clpB – Chaperone protein ClpB, Streptomyces coelicolor

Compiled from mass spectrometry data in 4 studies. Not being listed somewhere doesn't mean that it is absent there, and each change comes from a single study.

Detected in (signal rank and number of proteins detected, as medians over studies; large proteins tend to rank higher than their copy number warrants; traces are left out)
  cultured cells — no. 320 of 1900 (4 studies, 39 to 520)

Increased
  strain 2H1I vs wild type — Streptomyces coelicolor colonies grown on SFM agar — 2.1x (n=3)
  strain 9H1A vs wild type — Streptomyces coelicolor colonies grown on SFM agar — 1.7x (n=3)